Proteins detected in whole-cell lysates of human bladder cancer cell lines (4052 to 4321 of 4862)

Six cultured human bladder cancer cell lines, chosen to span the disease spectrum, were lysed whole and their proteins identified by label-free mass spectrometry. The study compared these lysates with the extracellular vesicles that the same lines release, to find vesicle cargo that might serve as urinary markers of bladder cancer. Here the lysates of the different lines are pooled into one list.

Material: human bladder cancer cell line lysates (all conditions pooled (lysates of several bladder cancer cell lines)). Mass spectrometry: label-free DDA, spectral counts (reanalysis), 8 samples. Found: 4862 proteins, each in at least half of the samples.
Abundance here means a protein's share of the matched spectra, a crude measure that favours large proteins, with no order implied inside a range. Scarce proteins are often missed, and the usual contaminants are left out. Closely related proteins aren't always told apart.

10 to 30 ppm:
{"gene": "ABL1", "name": "Tyrosine-protein kinase ABL1"}
{"gene": "ACAD8", "name": "Isobutyryl-CoA dehydrogenase, mitochondrial"}
{"gene": "ACTR5", "name": "Actin-related protein 5"}
{"gene": "ADAM15", "name": "Disintegrin and metalloproteinase domain-containing protein 15"}
{"gene": "ADAT3", "name": "Probable inactive tRNA-specific adenosine deaminase-like protein 3"}
{"gene": "ADGRB1", "name": "Adhesion G protein-coupled receptor B1"}
{"gene": "AGTRAP", "name": "Type-1 angiotensin II receptor-associated protein"}
{"gene": "ALG3", "name": "Dol-P-Man:Man(5)GlcNAc(2)-PP-Dol alpha-1,3-mannosyltransferase"}
{"gene": "ALKBH5", "name": "RNA demethylase ALKBH5"}
{"gene": "ALKBH7", "name": "Alpha-ketoglutarate-dependent dioxygenase alkB homolog 7, mitochondrial"}
{"gene": "ANKRD13A", "name": "Ankyrin repeat domain-containing protein 13A"}
{"gene": "AP5Z1", "name": "AP-5 complex subunit zeta-1"}
{"gene": "ARIH1", "name": "E3 ubiquitin-protein ligase ARIH1"}
{"gene": "ARL6", "name": "ADP-ribosylation factor-like protein 6"}
{"gene": "ARMH3", "name": "Armadillo-like helical domain-containing protein 3"}
{"gene": "ASH1L", "name": "Histone-lysine N-methyltransferase ASH1L"}
{"gene": "ATG4B", "name": "Cysteine protease ATG4B"}
{"gene": "ATP5PF", "name": "ATP synthase peripheral stalk subunit F6, mitochondrial"}
{"gene": "ATP8B1", "name": "Phospholipid-transporting ATPase IC"}
{"gene": "B3GNT2", "name": "N-acetyllactosaminide beta-1,3-N-acetylglucosaminyltransferase 2"}
{"gene": "BABAM1", "name": "BRISC and BRCA1-A complex member 1"}
{"gene": "BAD", "name": "Bcl2-associated agonist of cell death"}
{"gene": "BCAM", "name": "Basal cell adhesion molecule"}
{"gene": "BCL10", "name": "B-cell lymphoma/leukemia 10"}
{"gene": "BLTP1", "name": "Bridge-like lipid transfer protein family member 1"}
{"gene": "BMI1", "name": "Polycomb complex protein BMI-1"}
{"gene": "BPGM", "name": "Bisphosphoglycerate mutase"}
{"gene": "BRD8", "name": "Bromodomain-containing protein 8"}
{"gene": "C19orf53", "name": "Leydig cell tumor 10 kDa protein homolog"}
{"gene": "C1orf174", "name": "UPF0688 protein C1orf174"}
{"gene": "C2CD2L", "name": "Phospholipid transfer protein C2CD2L"}
{"gene": "C2orf69", "name": "Mitochondrial protein C2orf69"}
{"gene": "CA2", "name": "Carbonic anhydrase 2"}
{"gene": "CBR3", "name": "Carbonyl reductase [NADPH] 3"}
{"gene": "CCDC50", "name": "Coiled-coil domain-containing protein 50"}
{"gene": "CD70", "name": "CD70 antigen"}
{"gene": "CDK2AP1", "name": "Cyclin-dependent kinase 2-associated protein 1"}
{"gene": "CDYL", "name": "Chromodomain Y-like protein"}
{"gene": "CHAMP1", "name": "Chromosome alignment-maintaining phosphoprotein 1"}
{"gene": "CHMP2B", "name": "Charged multivesicular body protein 2b"}
{"gene": "CMC4", "name": "Cx9C motif-containing protein 4"}
{"gene": "CNOT11", "name": "CCR4-NOT transcription complex subunit 11"}
{"gene": "COG2", "name": "Conserved oligomeric Golgi complex subunit 2"}
{"gene": "COG8", "name": "Conserved oligomeric Golgi complex subunit 8"}
{"gene": "COL16A1", "name": "Collagen alpha-1(XVI) chain"}
{"gene": "COL4A1", "name": "Collagen alpha-1(IV) chain"}
{"gene": "COL6A1", "name": "Collagen alpha-1(VI) chain"}
{"gene": "COL7A1", "name": "Collagen alpha-1(VII) chain"}
{"gene": "COQ3", "name": "Ubiquinone biosynthesis O-methyltransferase, mitochondrial"}
{"gene": "COQ8A", "name": "Atypical kinase COQ8A, mitochondrial"}
{"gene": "COX6B1", "name": "Cytochrome c oxidase subunit 6B1"}
{"gene": "CPPED1", "name": "Serine/threonine-protein phosphatase CPPED1"}
{"gene": "CPS1", "name": "Carbamoyl-phosphate synthase [ammonia], mitochondrial"}
{"gene": "CRABP2", "name": "Cellular retinoic acid-binding protein 2"}
{"gene": "CSNK1G1", "name": "Casein kinase I isoform gamma-1"}
{"gene": "CTDP1", "name": "RNA polymerase II subunit A C-terminal domain phosphatase"}
{"gene": "CTIF", "name": "CBP80/20-dependent translation initiation factor"}
{"gene": "CTU2", "name": "Cytoplasmic tRNA 2-thiolation protein 2"}
{"gene": "CWC27", "name": "Spliceosome-associated protein CWC27 homolog"}
{"gene": "DCTN6", "name": "Dynactin subunit 6"}
{"gene": "DDAH2", "name": "Putative hydrolase DDAH2"}
{"gene": "DDX19B", "name": "ATP-dependent RNA helicase DDX19B"}
{"gene": "DDX55", "name": "ATP-dependent RNA helicase DDX55"}
{"gene": "DGUOK", "name": "Deoxyguanosine kinase, mitochondrial"}
{"gene": "DHX40", "name": "Probable ATP-dependent RNA helicase DHX40"}
{"gene": "DMAC2L", "name": "ATP synthase subunit s, mitochondrial"}
{"gene": "DMXL2", "name": "DmX-like protein 2"}
{"gene": "DNAJC21", "name": "DnaJ homolog subfamily C member 21"}
{"gene": "DNAJC25", "name": "DnaJ homolog subfamily C member 25"}
{"gene": "DPH7", "name": "Diphthine methyltransferase"}
{"gene": "DPY30", "name": "Protein dpy-30 homolog"}
{"gene": "DTWD1", "name": "tRNA-uridine aminocarboxypropyltransferase 1"}
{"gene": "DUSP11", "name": "RNA/RNP complex-1-interacting phosphatase"}
{"gene": "EDIL3", "name": "EGF-like repeat and discoidin I-like domain-containing protein 3"}
{"gene": "EFR3A", "name": "Protein EFR3 homolog A"}
{"gene": "ELF2", "name": "ETS-related transcription factor Elf-2"}
{"gene": "ELOVL1", "name": "Very long chain fatty acid elongase 1"}
{"gene": "EPB41", "name": "Protein 4.1"}
{"gene": "EPDR1", "name": "Mammalian ependymin-related protein 1"}
{"gene": "EPS8", "name": "Epidermal growth factor receptor kinase substrate 8"}
{"gene": "FAM83H", "name": "Protein FAM83H"}
{"gene": "FDX1", "name": "Adrenodoxin, mitochondrial"}
{"gene": "FHL3", "name": "Four and a half LIM domains protein 3"}
{"gene": "FKBP7", "name": "Peptidyl-prolyl cis-trans isomerase FKBP7"}
{"gene": "FNBP1", "name": "Formin-binding protein 1"}
{"gene": "FNTB", "name": "Protein farnesyltransferase subunit beta"}
{"gene": "FOSL1", "name": "Fos-related antigen 1"}
{"gene": "FOSL2", "name": "Fos-related antigen 2"}
{"gene": "GABARAPL2", "name": "Gamma-aminobutyric acid receptor-associated protein-like 2"}
{"gene": "GCC1", "name": "GRIP and coiled-coil domain-containing protein 1"}
{"gene": "GGT7", "name": "Glutathione hydrolase 7"}
{"gene": "GNB1L", "name": "Guanine nucleotide-binding protein subunit beta-like protein 1"}
{"gene": "GUK1", "name": "Guanylate kinase"}
{"gene": "H1-0", "name": "Histone H1.0"}
{"gene": "H1-3", "name": "Histone H1.3"}
{"gene": "HEG1", "name": "Protein HEG homolog 1"}
{"gene": "HIP1R", "name": "Huntingtin-interacting protein 1-related protein"}
{"gene": "HMGCR", "name": "3-hydroxy-3-methylglutaryl-coenzyme A reductase"}
{"gene": "HPS6", "name": "BLOC-2 complex member HPS6"}
{"gene": "HTT", "name": "Huntingtin"}
{"gene": "IL1RAP", "name": "Interleukin-1 receptor accessory protein"}
{"gene": "IMP3", "name": "U3 small nucleolar ribonucleoprotein protein IMP3"}
{"gene": "IMUP", "name": "Immortalization up-regulated protein"}
{"gene": "INTS10", "name": "Integrator complex subunit 10"}
{"gene": "INTS7", "name": "Integrator complex subunit 7"}
{"gene": "IRF2BPL", "name": "Probable E3 ubiquitin-protein ligase IRF2BPL"}
{"gene": "ITSN2", "name": "Intersectin-2"}
{"gene": "JAGN1", "name": "Protein jagunal homolog 1"}
{"gene": "KATNB1", "name": "Katanin p80 WD40 repeat-containing subunit B1"}
{"gene": "KEAP1", "name": "Kelch-like ECH-associated protein 1"}
{"gene": "KIF18B", "name": "Kinesin-like protein KIF18B"}
{"gene": "KIFAP3", "name": "Kinesin-associated protein 3"}
{"gene": "KRAS", "name": "GTPase KRas"}
{"gene": "LAMTOR4", "name": "Ragulator complex protein LAMTOR4"}
{"gene": "LIG3", "name": "DNA ligase 3"}
{"gene": "LRCH4", "name": "Leucine-rich repeat and calponin homology domain-containing protein 4"}
{"gene": "LYN", "name": "Tyrosine-protein kinase Lyn"}
{"gene": "LYPLAL1", "name": "Lysophospholipase-like protein 1"}
{"gene": "MAD1L1", "name": "Mitotic spindle assembly checkpoint protein MAD1"}
{"gene": "MAGI3", "name": "Membrane-associated guanylate kinase, WW and PDZ domain-containing protein 3"}
{"gene": "MANBAL", "name": "Protein MANBAL"}
{"gene": "MAP2K4", "name": "Dual specificity mitogen-activated protein kinase kinase 4"}
{"gene": "MAP2K5", "name": "Dual specificity mitogen-activated protein kinase kinase 5"}
{"gene": "MAP3K4", "name": "Mitogen-activated protein kinase kinase kinase 4"}
{"gene": "MAP7D3", "name": "MAP7 domain-containing protein 3"}
{"gene": "MAPK9", "name": "Mitogen-activated protein kinase 9"}
{"gene": "MED13L", "name": "Mediator of RNA polymerase II transcription subunit 13-like"}
{"gene": "MED15", "name": "Mediator of RNA polymerase II transcription subunit 15"}
{"gene": "MELTF", "name": "Melanotransferrin"}
{"gene": "MFAP1", "name": "Microfibrillar-associated protein 1"}
{"gene": "MGA", "name": "MAX gene-associated protein"}
{"gene": "MPHOSPH6", "name": "M-phase phosphoprotein 6"}
{"gene": "MRGBP", "name": "MRG/MORF4L-binding protein"}
{"gene": "MRM1", "name": "rRNA methyltransferase 1, mitochondrial"}
{"gene": "MROH1", "name": "Maestro heat-like repeat-containing protein family member 1"}
{"gene": "MRPL52", "name": "Large ribosomal subunit protein mL52"}
{"gene": "MSMO1", "name": "Methylsterol monooxygenase 1"}
{"gene": "MSTO1", "name": "Protein misato homolog 1"}
{"gene": "MTG2", "name": "Mitochondrial ribosome-associated GTPase 2"}
{"gene": "MTMR3", "name": "Phosphatidylinositol-3,5-bisphosphate 3-phosphatase MTMR3"}
{"gene": "MTMR9", "name": "Myotubularin-related protein 9"}
{"gene": "MTRES1", "name": "Mitochondrial transcription rescue factor 1"}
{"gene": "MTRF1L", "name": "Peptide chain release factor 1-like, mitochondrial"}
{"gene": "MYO18B", "name": "Unconventional myosin-XVIIIb"}
{"gene": "MZT2A", "name": "Mitotic-spindle organizing protein 2A"}
{"gene": "NBEAL1", "name": "Neurobeachin-like protein 1"}
{"gene": "NCKIPSD", "name": "NCK-interacting protein with SH3 domain"}
{"gene": "NDUFA3", "name": "NADH dehydrogenase [ubiquinone] 1 alpha subcomplex subunit 3"}
{"gene": "NGLY1", "name": "Peptide-N(4)-(N-acetyl-beta-glucosaminyl)asparagine amidase"}
{"gene": "NHSL3", "name": "NHS-like protein 3"}
{"gene": "NKAP", "name": "NF-kappa-B-activating protein"}
{"gene": "NMRAL1", "name": "NmrA-like family domain-containing protein 1"}
{"gene": "NR2C2AP", "name": "Nuclear receptor 2C2-associated protein"}
{"gene": "NT5C", "name": "5'(3')-deoxyribonucleotidase, cytosolic type"}
{"gene": "NTAN1", "name": "Protein N-terminal asparagine amidohydrolase"}
{"gene": "NUCB1", "name": "Nucleobindin-1"}
{"gene": "NUCB2", "name": "Nucleobindin-2"}
{"gene": "NUF2", "name": "Kinetochore protein Nuf2"}
{"gene": "NUP42", "name": "Nucleoporin NUP42"}
{"gene": "NXT2", "name": "NTF2-related export protein 2"}
{"gene": "OMA1", "name": "Metalloendopeptidase OMA1, mitochondrial"}
{"gene": "ORC1", "name": "Origin recognition complex subunit 1"}
{"gene": "OSBPL5", "name": "Oxysterol-binding protein-related protein 5"}
{"gene": "PANX1", "name": "Pannexin-1"}
{"gene": "PDPK1", "name": "3-phosphoinositide-dependent protein kinase 1"}
{"gene": "PEF1", "name": "Peflin"}
{"gene": "PEX16", "name": "Peroxisomal membrane protein PEX16"}
{"gene": "PHF2", "name": "Lysine-specific demethylase PHF2"}
{"gene": "PIGO", "name": "GPI ethanolamine phosphate transferase 3, catalytic subunit"}
{"gene": "PIPSL", "name": "Putative PIP5K1A and PSMD4-like protein"}
{"gene": "PLD2", "name": "Phospholipase D2"}
{"gene": "PLEKHA5", "name": "Pleckstrin homology domain-containing family A member 5"}
{"gene": "PNKD", "name": "Probable thioesterase PNKD"}
{"gene": "POMGNT2", "name": "Protein O-linked-mannose beta-1,4-N-acetylglucosaminyltransferase 2"}
{"gene": "POMT2", "name": "Protein O-mannosyl-transferase 2"}
{"gene": "PPIL2", "name": "RING-type E3 ubiquitin-protein ligase PPIL2"}
{"gene": "PPM1B", "name": "Protein phosphatase 1B"}
{"gene": "PRKCD", "name": "Protein kinase C delta type"}
{"gene": "PRNP", "name": "Major prion protein"}
{"gene": "PRR11", "name": "Proline-rich protein 11"}
{"gene": "PRXL2C", "name": "Peroxiredoxin-like 2C"}
{"gene": "PSMB9", "name": "Proteasome subunit beta type-9"}
{"gene": "PTGR3", "name": "Prostaglandin reductase 3"}
{"gene": "PTPRG", "name": "Receptor-type tyrosine-protein phosphatase gamma"}
{"gene": "RABGEF1", "name": "Rab5 GDP/GTP exchange factor"}
{"gene": "RAD23A", "name": "UV excision repair protein RAD23 homolog A"}
{"gene": "RAPH1", "name": "Ras-associated and pleckstrin homology domains-containing protein 1"}
{"gene": "RBM7", "name": "RNA-binding protein 7"}
{"gene": "RCN2", "name": "Reticulocalbin-2"}
{"gene": "REEP3", "name": "Receptor expression-enhancing protein 3"}
{"gene": "RETREG2", "name": "Reticulophagy regulator 2"}
{"gene": "RHBDD1", "name": "Rhomboid-related protein 4"}
{"gene": "RHPN2", "name": "Rhophilin-2"}
{"gene": "RNASEH1", "name": "Ribonuclease H1"}
{"gene": "ROR1", "name": "Inactive tyrosine-protein kinase transmembrane receptor ROR1"}
{"gene": "RRM2B", "name": "Ribonucleoside-diphosphate reductase subunit M2 B"}
{"gene": "RRP8", "name": "Ribosomal RNA-processing protein 8"}
{"gene": "SAFB2", "name": "Scaffold attachment factor B2"}
{"gene": "SAP130", "name": "Histone deacetylase complex subunit SAP130"}
{"gene": "SAP30BP", "name": "SAP30-binding protein"}
{"gene": "SBNO1", "name": "Protein strawberry notch homolog 1"}
{"gene": "SC5D", "name": "Lathosterol oxidase"}
{"gene": "SCAF1", "name": "Splicing factor, arginine/serine-rich 19"}
{"gene": "SCFD2", "name": "Sec1 family domain-containing protein 2"}
{"gene": "SCML2", "name": "Sex comb on midleg-like protein 2"}
{"gene": "SELENOI", "name": "Ethanolaminephosphotransferase 1"}
{"gene": "SELENOT", "name": "Thioredoxin reductase-like selenoprotein T"}
{"gene": "SEPTIN6", "name": "Septin-6"}
{"gene": "SETDB1", "name": "Histone-lysine N-methyltransferase SETDB1"}
{"gene": "SHOC2", "name": "Leucine-rich repeat protein SHOC-2"}
{"gene": "SIRT1", "name": "NAD-dependent protein deacetylase sirtuin-1"}
{"gene": "SIRT3", "name": "NAD-dependent protein deacetylase sirtuin-3, mitochondrial"}
{"gene": "SLC23A2", "name": "Solute carrier family 23 member 2"}
{"gene": "SLC25A40", "name": "Mitochondrial glutathione transporter SLC25A40"}
{"gene": "SLC35A4", "name": "SLC35A4 upstream open reading frame protein"}
{"gene": "SLX9", "name": "Ribosome biogenesis protein SLX9 homolog"}
{"gene": "SMIM12", "name": "Small integral membrane protein 12"}
{"gene": "SMNDC1", "name": "Survival of motor neuron-related-splicing factor 30"}
{"gene": "SMYD3", "name": "Histone-lysine N-methyltransferase SMYD3"}
{"gene": "SNX17", "name": "Sorting nexin-17"}
{"gene": "SNX18", "name": "Sorting nexin-18"}
{"gene": "SORT1", "name": "Sortilin"}
{"gene": "SPC25", "name": "Kinetochore protein Spc25"}
{"gene": "SPOUT1", "name": "28S rRNA (uridine-N(3))-methyltransferase"}
{"gene": "SRBD1", "name": "S1 RNA-binding domain-containing protein 1"}
{"gene": "STAM", "name": "Signal transducing adapter molecule 1"}
{"gene": "STARD3NL", "name": "STARD3 N-terminal-like protein"}
{"gene": "STK11IP", "name": "Serine/threonine-protein kinase 11-interacting protein"}
{"gene": "STOM", "name": "Stomatin"}
{"gene": "SUMO1", "name": "Small ubiquitin-related modifier 1"}
{"gene": "SYNRG", "name": "Synergin gamma"}
{"gene": "SYS1", "name": "Protein SYS1 homolog"}
{"gene": "TAF1L", "name": "Transcription initiation factor TFIID subunit 1-like"}
{"gene": "TANC1", "name": "Protein TANC1"}
{"gene": "TAOK2", "name": "Serine/threonine-protein kinase TAO2"}
{"gene": "TAOK3", "name": "Serine/threonine-protein kinase TAO3"}
{"gene": "TBCEL", "name": "Tubulin-specific chaperone cofactor E-like protein"}
{"gene": "TBP", "name": "TATA-box-binding protein"}
{"gene": "TBPL1", "name": "TATA box-binding protein-like 1"}
{"gene": "TERF2IP", "name": "Telomeric repeat-binding factor 2-interacting protein 1"}
{"gene": "TIMP1", "name": "Metalloproteinase inhibitor 1"}
{"gene": "TMEM259", "name": "Membralin"}
{"gene": "TMEM41A", "name": "Transmembrane protein 41A"}
{"gene": "TMEM51", "name": "Transmembrane protein 51"}
{"gene": "TMEM87B", "name": "Transmembrane protein 87B"}
{"gene": "TMUB1", "name": "Transmembrane and ubiquitin-like domain-containing protein 1"}
{"gene": "TNFAIP2", "name": "Tumor necrosis factor alpha-induced protein 2"}
{"gene": "TNRC6B", "name": "Trinucleotide repeat-containing gene 6B protein"}
{"gene": "TP53", "name": "Cellular tumor antigen p53"}
{"gene": "TRIM26", "name": "Tripartite motif-containing protein 26"}
{"gene": "TRMT112", "name": "Multifunctional methyltransferase subunit TRM112-like protein"}
{"gene": "TSEN2", "name": "tRNA-splicing endonuclease subunit Sen2"}
{"gene": "UBASH3B", "name": "Ubiquitin-associated and SH3 domain-containing protein B"}
{"gene": "UBL4A", "name": "Ubiquitin-like protein 4A"}
{"gene": "UGGT2", "name": "UDP-glucose:glycoprotein glucosyltransferase 2"}
{"gene": "UGT8", "name": "2-hydroxyacylsphingosine 1-beta-galactosyltransferase"}
{"gene": "UNC93B1", "name": "Protein unc-93 homolog B1"}
{"gene": "USF2", "name": "Upstream stimulatory factor 2"}
{"gene": "USP30", "name": "Ubiquitin carboxyl-terminal hydrolase 30"}
{"gene": "USP32", "name": "Ubiquitin carboxyl-terminal hydrolase 32"}
{"gene": "VHL", "name": "von Hippel-Lindau disease tumor suppressor"}
{"gene": "VPS39", "name": "Vam6/Vps39-like protein"}
{"gene": "VPS50", "name": "Syndetin"}
{"gene": "WDFY2", "name": "WD repeat and FYVE domain-containing protein 2"}
{"gene": "WDR73", "name": "Integrator complex assembly factor WDR73"}
{"gene": "WTAP", "name": "Pre-mRNA-splicing regulator WTAP"}
{"gene": "ZBTB11", "name": "Zinc finger and BTB domain-containing protein 11"}
{"gene": "ZBTB40", "name": "Zinc finger and BTB domain-containing protein 40"}
{"gene": "ZDHHC17", "name": "Palmitoyltransferase ZDHHC17"}
{"gene": "ZNF318", "name": "Zinc finger protein 318"}